# Prostaglandin F2alpha

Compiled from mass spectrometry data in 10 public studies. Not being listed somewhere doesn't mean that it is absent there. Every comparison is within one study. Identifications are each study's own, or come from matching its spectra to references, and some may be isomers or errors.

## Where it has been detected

blood plasma (Homo sapiens)  2 studies
MDCK cells (Canis lupus familiaris)  1 study
colon mucosa (Homo sapiens)  1 study
lung (Mus musculus)  1 study
kidney (Mus musculus)  1 study
liver (Mus musculus)  1 study
cultured kidney cells (Mus musculus)  1 study
colon mucosa (Mus musculus)  1 study
hippocampus (Rattus norvegicus)  1 study

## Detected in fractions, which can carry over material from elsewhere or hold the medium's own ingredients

dermal fibroblasts, culture medium (Mus musculus)  1 study

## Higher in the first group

wild-type cPLA2α virus vs CMV control virus, in cPLA2α knockout — culture medium of primary dermal fibroblasts from mice — 5.4x (n=3)
tx-j Atp7b mutant (Wilson disease model) vs C3H control — liver of 16-week-old C3H mice — 7x (n=12)

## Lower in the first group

50 nM pyrrophenone vs untreated, wild type — culture medium of primary dermal fibroblasts from mice — 6.9x (n=3)